Mitochondrial ribosomal protein L39 (MRPL39) in Macaca fascicularis

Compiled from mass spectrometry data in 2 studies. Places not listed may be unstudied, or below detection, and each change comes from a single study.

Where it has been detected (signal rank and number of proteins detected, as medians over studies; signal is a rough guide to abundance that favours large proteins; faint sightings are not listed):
* cerebral cortex  no. 630 of 5300 (1 study)
* spinal cord  no. 1500 of 5200 (1 study)

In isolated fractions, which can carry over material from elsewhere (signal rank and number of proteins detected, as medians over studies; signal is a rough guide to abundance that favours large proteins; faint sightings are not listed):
* cerebral cortex, synaptosomes  no. 1100 of 7900 (1 study)